## Hippocampal proteome of 15-month-old wild-type mice (1 to 215 of 1291)

Hippocampus was dissected from aged wild-type mice that served as controls in a study of the APPswe/PS1dE9 Alzheimer's disease model. They received daily oral water from 5 to 15 months of age. Proteins were separated by SDS-PAGE, digested in-gel in six fractions and quantified label-free.

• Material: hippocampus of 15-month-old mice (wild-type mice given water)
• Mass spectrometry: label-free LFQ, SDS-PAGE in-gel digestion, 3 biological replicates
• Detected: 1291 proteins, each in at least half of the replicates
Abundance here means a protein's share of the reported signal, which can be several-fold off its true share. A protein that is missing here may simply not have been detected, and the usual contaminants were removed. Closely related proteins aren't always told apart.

| Gene name | Protein | Amount (%) | Detected in |
| --- | --- | --- | --- |
| Actb | Actin, cytoplasmic 1 | 4.9 | 3/3 |
| Gapdh | Glyceraldehyde-3-phosphate dehydrogenase | 4.2 | 3/3 |
| Tuba1b | Tubulin alpha-1B chain | 3.7 | 3/3 |
| Mbp | Myelin basic protein | 3.1 | 3/3 |
| Tubb4b | Tubulin beta-4B chain | 2.9 | 3/3 |
| Atp1a3 | Sodium/potassium-transporting ATPase subunit alpha-3 | 2.4 | 2/3 |
| Ckb | Creatine kinase B-type | 1.8 | 3/3 |
| Aldoa | Fructose-bisphosphate aldolase A | 1.7 | 3/3 |
| Mdh2 | Malate dehydrogenase, mitochondrial | 1.5 | 3/3 |
| Actg1 | Actin, cytoplasmic 2 | 1.4 | 3/3 |
| Cltc | Clathrin heavy chain 1 | 1.4 | 2/3 |
| Plp1 | Myelin proteolipid protein | 1.4 | 3/3 |
| Atp5f1b | ATP synthase F(1) complex catalytic subunit beta, mitochondrial | 1.3 | 3/3 |
| Slc25a4 | ADP/ATP translocase 1 | 1.2 | 3/3 |
| Ywhaz | 14-3-3 protein zeta/delta | 1.2 | 3/3 |
| Sptan1 | Spectrin alpha chain, non-erythrocytic 1 | 1.1 | 3/3 |
| Dpysl2 | Dihydropyrimidinase-related protein 2 | 1.1 | 3/3 |
| Camk2a | Calcium/calmodulin-dependent protein kinase type II subunit alpha | 1.1 | 3/3 |
| H4c1 | Histone H4 | 1 | 3/3 |
| Ywhae | 14-3-3 protein epsilon | 0.89 | 3/3 |
| Eno1 | Alpha-enolase | 0.84 | 3/3 |
| Tubb2a | Tubulin beta-2A chain | 0.82 | 3/3 |
| Gnb1 | Guanine nucleotide-binding protein G(I)/G(S)/G(T) subunit beta-1 | 0.78 | 3/3 |
| Pgam1 | Phosphoglycerate mutase 1 | 0.74 | 3/3 |
| Vdac1 | Non-selective voltage-gated ion channel VDAC1 | 0.74 | 3/3 |
| Tpi1 | Triosephosphate isomerase | 0.73 | 3/3 |
| Got2 | Aspartate aminotransferase, mitochondrial | 0.72 | 3/3 |
| Gnao1 | Guanine nucleotide-binding protein G(o) subunit alpha | 0.71 | 3/3 |
| Pkm | Pyruvate kinase PKM | 0.71 | 3/3 |
| Atp5f1a | ATP synthase F(1) complex subunit alpha, mitochondrial | 0.69 | 3/3 |
| H2ac12/H2aj/H2ac15/… | Histone H2A type 1-H | 0.67 | 3/3 |
| Mdh1 | Malate dehydrogenase, cytoplasmic | 0.67 | 3/3 |
| Sptbn1 | Spectrin beta chain, non-erythrocytic 1 | 0.65 | 3/3 |
| Cnp | 2',3'-cyclic-nucleotide 3'-phosphodiesterase | 0.61 | 3/3 |
| Hist1h2bp/H2bc12/H2bc4/… | Histone H2B type 1-P | 0.6 | 3/3 |
| Slc1a2 | Excitatory amino acid transporter 2 | 0.56 | 3/3 |
| Cfl1 | Cofilin-1 | 0.55 | 3/3 |
| Ywhag | 14-3-3 protein gamma | 0.52 | 3/3 |
| Dnm1 | Dynamin-1 | 0.5 | 3/3 |
| Pgk1 | Phosphoglycerate kinase 1 | 0.5 | 3/3 |
| Thy1 | Thy-1 membrane glycoprotein | 0.48 | 3/3 |
| Syn1 | Synapsin-1 | 0.47 | 3/3 |
| Syn2 | Synapsin-2 | 0.44 | 3/3 |
| Eno2 | Gamma-enolase | 0.44 | 3/3 |
| Glul | Glutamine synthetase | 0.43 | 3/3 |
| Atp1b1 | Sodium/potassium-transporting ATPase subunit beta-1 | 0.41 | 3/3 |
| Vamp2/Vamp3 | Vesicle-associated membrane protein 2 | 0.4 | 3/3 |
| Ldha | L-lactate dehydrogenase A chain | 0.4 | 3/3 |
| Ppia | Peptidyl-prolyl cis-trans isomerase A | 0.4 | 3/3 |
| Gpm6a | Neuronal membrane glycoprotein M6-a | 0.39 | 3/3 |
| Hspa8 | Heat shock cognate 71 kDa protein | 0.39 | 3/3 |
| Aco2 | Aconitate hydratase, mitochondrial | 0.39 | 2/3 |
| Idh3a | Isocitrate dehydrogenase [NAD] subunit alpha, mitochondrial | 0.37 | 3/3 |
| Got1 | Aspartate aminotransferase, cytoplasmic | 0.34 | 3/3 |
| Ldhb | L-lactate dehydrogenase B chain | 0.34 | 3/3 |
| Nsf | Vesicle-fusing ATPase | 0.33 | 3/3 |
| Eef1a1 | Elongation factor 1-alpha 1 | 0.33 | 3/3 |
| Stxbp1 | Syntaxin-binding protein 1 | 0.32 | 3/3 |
| Gstm1 | Glutathione S-transferase Mu 1 | 0.31 | 3/3 |
| Arf1/Arf3/Arf2 | ADP-ribosylation factor 1 | 0.31 | 3/3 |
| Cs | Citrate synthase, mitochondrial | 0.3 | 3/3 |
| Gpi | Glucose-6-phosphate isomerase | 0.3 | 2/3 |
| Ckmt1 | Creatine kinase U-type, mitochondrial | 0.29 | 3/3 |
| Atp6v1b2 | V-type proton ATPase subunit B, brain isoform | 0.29 | 3/3 |
| Pebp1 | Phosphatidylethanolamine-binding protein 1 | 0.29 | 3/3 |
| Aldoc | Fructose-bisphosphate aldolase C | 0.28 | 3/3 |
| Atp5po | ATP synthase peripheral stalk subunit OSCP, mitochondrial | 0.28 | 3/3 |
| Tubb5 | Tubulin beta-5 chain | 0.27 | 3/3 |
| Hk1 | Hexokinase-1 | 0.27 | 3/3 |
| Basp1 | Brain acid soluble protein 1 | 0.27 | 3/3 |
| Tuba1a/Tuba3a | Tubulin alpha-1A chain | 0.26 | 3/3 |
| Tuba4a | Tubulin alpha-4A chain | 0.26 | 3/3 |
| Atp6v1a | V-type proton ATPase catalytic subunit A | 0.26 | 2/3 |
| Sh3gl2 | Endophilin-A1 | 0.26 | 3/3 |
| Nme2 | Nucleoside diphosphate kinase B | 0.26 | 3/3 |
| Hnrnpa2b1 | Heterogeneous nuclear ribonucleoproteins A2/B1 | 0.26 | 3/3 |
| H3-3a/H3-5/H3c2/… | Histone H3.3 | 0.25 | 3/3 |
| Hsp90aa1 | Heat shock protein HSP 90-alpha | 0.25 | 2/3 |
| Ca2 | Carbonic anhydrase 2 | 0.25 | 3/3 |
| Vdac2 | Non-selective voltage-gated ion channel VDAC2 | 0.25 | 3/3 |
| Map2 | Microtubule-associated protein 2 | 0.25 | 3/3 |
| Stx1b | Syntaxin-1B | 0.24 | 3/3 |
| Ap2b1 | AP-2 complex subunit beta | 0.23 | 3/3 |
| Hpca | Neuron-specific calcium-binding protein hippocalcin | 0.23 | 3/3 |
| Rab3a | Ras-related protein Rab-3A | 0.23 | 3/3 |
| Crym | Ketimine reductase mu-crystallin | 0.23 | 3/3 |
| Atp1a2 | Sodium/potassium-transporting ATPase subunit alpha-2 | 0.23 | 2/3 |
| Ywhab | 14-3-3 protein beta/alpha | 0.22 | 3/3 |
| Snca | Alpha-synuclein | 0.22 | 3/3 |
| Prdx5 | Peroxiredoxin-5, mitochondrial | 0.22 | 3/3 |
| Dync1h1 | Cytoplasmic dynein 1 heavy chain 1 | 0.22 | 3/3 |
| Ppp3ca | Protein phosphatase 3 catalytic subunit alpha | 0.21 | 3/3 |
| Pdhb | Pyruvate dehydrogenase E1 component subunit beta, mitochondrial | 0.21 | 3/3 |
| Tubb3 | Tubulin beta-3 chain | 0.21 | 3/3 |
| Napb | Beta-soluble NSF attachment protein | 0.21 | 3/3 |
| Cycs | Cytochrome c, somatic | 0.21 | 3/3 |
| Atp5f1c | ATP synthase F(1) complex subunit gamma, mitochondrial | 0.21 | 3/3 |
| Cntn1 | Contactin-1 | 0.2 | 2/3 |
| Idh3b | Isocitrate dehydrogenase | 0.2 | 3/3 |
| Slc25a5 | ADP/ATP translocase 2 | 0.2 | 3/3 |
| Map1a | Microtubule-associated protein 1A | 0.19 | 3/3 |
| Uqcrc2 | Cytochrome b-c1 complex subunit 2, mitochondrial | 0.19 | 3/3 |
| Atp1a1 | Sodium/potassium-transporting ATPase subunit alpha-1 | 0.19 | 2/3 |
| Hsp90ab1 | Heat shock protein HSP 90-beta | 0.18 | 2/3 |
| Atp6v1e1 | V-type proton ATPase subunit E 1 | 0.17 | 3/3 |
| Pygb | Glycogen phosphorylase, brain form | 0.17 | 3/3 |
| Arpc2 | Actin-related protein 2/3 complex subunit 2 | 0.17 | 3/3 |
| Pdha1 | Pyruvate dehydrogenase E1 component subunit alpha, somatic form, mitochondrial | 0.17 | 3/3 |
| Snap91 | Clathrin coat assembly protein AP180 | 0.17 | 3/3 |
| Uchl1 | Ubiquitin carboxyl-terminal hydrolase isozyme L1 | 0.16 | 3/3 |
| Uba1 | Ubiquitin-like modifier-activating enzyme 1 | 0.16 | 2/3 |
| Cox4i1 | Cytochrome c oxidase subunit 4 isoform 1, mitochondrial | 0.16 | 3/3 |
| Atp6v0a1 | V-type proton ATPase 116 kDa subunit a 1 | 0.16 | 2/3 |
| Prdx2 | Peroxiredoxin-2 | 0.16 | 3/3 |
| Ncdn | Neurochondrin | 0.16 | 3/3 |
| Atp5pd | ATP synthase peripheral stalk subunit d, mitochondrial | 0.16 | 3/3 |
| Nefm | Neurofilament medium polypeptide | 0.16 | 3/3 |
| Atp2b1 | Plasma membrane calcium-transporting ATPase 1 | 0.15 | 2/3 |
| Tnr | Tenascin-R | 0.15 | 2/3 |
| Sptbn2 | Spectrin beta chain | 0.15 | 2/3 |
| Ap2a1 | AP-2 complex subunit alpha-1 | 0.15 | 2/3 |
| Gnb2 | Guanine nucleotide-binding protein G(I)/G(S)/G(T) subunit beta-2 | 0.15 | 3/3 |
| Prdx1 | Peroxiredoxin-1 | 0.15 | 3/3 |
| Camk2b | Calcium/calmodulin-dependent protein kinase type II subunit beta | 0.15 | 3/3 |
| Prdx6 | Peroxiredoxin-6 | 0.14 | 3/3 |
| Cend1 | Cell cycle exit and neuronal differentiation protein 1 | 0.14 | 2/3 |
| Arpc4 | Actin-related protein 2/3 complex subunit 4 | 0.14 | 3/3 |
| Syp | Synaptophysin | 0.14 | 3/3 |
| Rac1/Rac3 | Ras-related C3 botulinum toxin substrate 1 | 0.14 | 3/3 |
| Ywhaq | 14-3-3 protein theta | 0.14 | 3/3 |
| Ap2a2 | AP-2 complex subunit alpha-2 | 0.13 | 2/3 |
| Ina | Alpha-internexin | 0.13 | 2/3 |
| Vcp | Transitional endoplasmic reticulum ATPase | 0.13 | 3/3 |
| Rtn1 | Reticulon-1 | 0.13 | 3/3 |
| Gdi1 | Rab GDP dissociation inhibitor alpha | 0.13 | 2/3 |
| Sod1 | Superoxide dismutase [Cu-Zn] | 0.13 | 3/3 |
| Tppp | Tubulin polymerization-promoting protein | 0.13 | 3/3 |
| Ywhah | 14-3-3 protein eta | 0.13 | 3/3 |
| Map1b | Microtubule-associated protein 1B | 0.13 | 3/3 |
| Slc1a3 | Excitatory amino acid transporter 1 | 0.12 | 2/3 |
| Dnajc5 | DnaJ homolog subfamily C member 5 | 0.12 | 3/3 |
| Hspd1 | 60 kDa heat shock protein, mitochondrial | 0.12 | 2/3 |
| Cyc1 | Cytochrome c1, heme protein, mitochondrial | 0.12 | 3/3 |
| Tubb4a | Tubulin beta-4A chain | 0.12 | 3/3 |
| Glud1 | Glutamate dehydrogenase 1, mitochondrial | 0.12 | 2/3 |
| Septin5 | Septin-5 | 0.12 | 3/3 |
| Atp5pb | ATP synthase peripheral stalk subunit b, mitochondrial | 0.12 | 3/3 |
| Sod2 | Superoxide dismutase [Mn], mitochondrial | 0.12 | 3/3 |
| Gstp1/Gstp2 | Glutathione S-transferase P 1 | 0.12 | 3/3 |
| Otub1 | Ubiquitin thioesterase OTUB1 | 0.12 | 3/3 |
| Slc25a3 | Solute carrier family 25 member 3 | 0.11 | 3/3 |
| Snap25 | Synaptosomal-associated protein 25 | 0.11 | 3/3 |
| Ank2 | Ankyrin 2, brain | 0.11 | 2/3 |
| Fh | Fumarate hydratase, mitochondrial | 0.11 | 3/3 |
| Rab6a | Ras-related protein Rab-6A | 0.11 | 3/3 |
| Synj1 | Synaptojanin-1 | 0.11 | 3/3 |
| Capza2 | F-actin-capping protein subunit alpha-2 | 0.11 | 3/3 |
| Rab1a | Ras-related protein Rab-1A | 0.1 | 3/3 |
| Ndrg2 | Protein NDRG2 | 0.1 | 3/3 |
| Arpc3 | Actin-related protein 2/3 complex subunit 3 | 0.1 | 3/3 |
| Mapk1 | Mitogen-activated protein kinase 1 | 0.1 | 3/3 |
| Acot7 | Cytosolic acyl coenzyme A thioester hydrolase | 0.097 | 3/3 |
| Prkcg | Protein kinase C gamma type | 0.096 | 3/3 |
| Mtco2 | Cytochrome c oxidase subunit 2 | 0.096 | 3/3 |
| Alb | Albumin | 0.095 | 3/3 |
| Ncam1 | Neural cell adhesion molecule 1 | 0.095 | 2/3 |
| Ubc | Ubiquitin-60S ribosomal protein L40 | 0.094 | 3/3 |
| Acat1 | Acetyl-CoA acetyltransferase, mitochondrial | 0.093 | 3/3 |
| Pfn2 | Profilin-2 | 0.092 | 3/3 |
| Idh3g | Isocitrate dehydrogenase [NAD] subunit gamma 1, mitochondrial | 0.09 | 3/3 |
| Tpm3 | Tpm3 protein | 0.09 | 3/3 |
| Mog | Myelin-oligodendrocyte glycoprotein | 0.09 | 3/3 |
| Sncb | Beta-synuclein | 0.089 | 3/3 |
| Phb2 | Prohibitin-2 | 0.089 | 3/3 |
| Uqcrc1 | Cytochrome b-c1 complex subunit 1, mitochondrial | 0.089 | 3/3 |
| Atp2a2 | Sarcoplasmic/endoplasmic reticulum calcium ATPase 2 | 0.088 | 2/3 |
| Pdxk | Pyridoxal kinase | 0.088 | 3/3 |
| Ppp1cc | Serine/threonine-protein phosphatase PP1-gamma catalytic subunit | 0.087 | 3/3 |
| Atp6v0d1 | V-type proton ATPase subunit d 1 | 0.085 | 3/3 |
| Tagln3 | Transgelin-3 | 0.084 | 3/3 |
| Arpc1a | Actin-related protein 2/3 complex subunit 1A | 0.084 | 3/3 |
| Mapt | Microtubule-associated protein | 0.083 | 3/3 |
| Suclg1 | Succinate--CoA ligase [ADP/GDP-forming] subunit alpha, mitochondrial | 0.083 | 3/3 |
| Gstm5 | Glutathione S-transferase Mu 5 | 0.083 | 3/3 |
| Gap43 | Neuromodulin | 0.083 | 3/3 |
| Uqcrfs1 | Cytochrome b-c1 complex subunit Rieske, mitochondrial | 0.083 | 3/3 |
| Crmp1 | Dihydropyrimidinase-related protein 1 | 0.083 | 2/3 |
| Hnrnpa3 | Heterogeneous nuclear ribonucleoprotein A3 | 0.082 | 3/3 |
| Arhgdia | Rho GDP-dissociation inhibitor 1 | 0.082 | 3/3 |
| Stmn1 | Stathmin | 0.08 | 3/3 |
| Slc25a12 | Electrogenic aspartate/glutamate antiporter SLC25A12, mitochondrial | 0.08 | 2/3 |
| Ndufs1 | NADH-ubiquinone oxidoreductase 75 kDa subunit, mitochondrial | 0.079 | 2/3 |
| Sfxn3 | Sideroflexin-3 | 0.078 | 3/3 |
| Slc17a7 | Vesicular glutamate transporter 1 | 0.077 | 2/3 |
| Atp6v1d | V-type proton ATPase subunit D | 0.077 | 3/3 |
| Capzb | F-actin-capping protein subunit beta | 0.075 | 3/3 |
| Cadps | Calcium-dependent secretion activator 1 | 0.075 | 2/3 |
| Slc25a22 | Mitochondrial glutamate carrier 1 | 0.075 | 3/3 |
| Ppp2r1a | Serine/threonine-protein phosphatase 2A 65 kDa regulatory subunit A alpha isoform | 0.075 | 2/3 |
| Add1 | Alpha-adducin | 0.074 | 2/3 |
| Cnrip1 | CB1 cannabinoid receptor-interacting protein 1 | 0.073 | 3/3 |
| Gfap | Glial fibrillary acidic protein | 0.073 | 3/3 |
| Rab11b/Rab11a | Ras-related protein Rab-11B | 0.072 | 3/3 |
| Atp6v1c1 | V-type proton ATPase subunit C 1 | 0.072 | 3/3 |
| Gatd3 | Glutamine amidotransferase-like class 1 domain-containing protein 3, mitochondrial | 0.072 | 3/3 |
| Vsnl1 | Visinin-like protein 1 | 0.072 | 3/3 |
| Cbr1 | Carbonyl reductase [NADPH] 1 | 0.072 | 3/3 |
| Vdac3 | Non-selective voltage-gated ion channel VDAC3 | 0.07 | 3/3 |
| Septin3 | Neuronal-specific septin-3 | 0.07 | 3/3 |
| Syt1 | Synaptotagmin-1 | 0.069 | 3/3 |
| Gnaq | Guanine nucleotide-binding protein G(q) subunit alpha | 0.069 | 3/3 |
| Slc12a5 | Solute carrier family 12 member 5 | 0.068 | 2/3 |
| Eef2 | Elongation factor 2 | 0.068 | 2/3 |
| Phb1 | Prohibitin 1 | 0.067 | 3/3 |
| Tkt | Transketolase | 0.067 | 2/3 |

Cytoskeletal proteins (actin, tubulins), glycolytic enzymes such as GAPDH and aldolase A, and the neuronal Na+/K+-ATPase alpha-3 subunit rank near the top. Myelin basic protein and proteolipid protein reflect the white matter included with the dissection.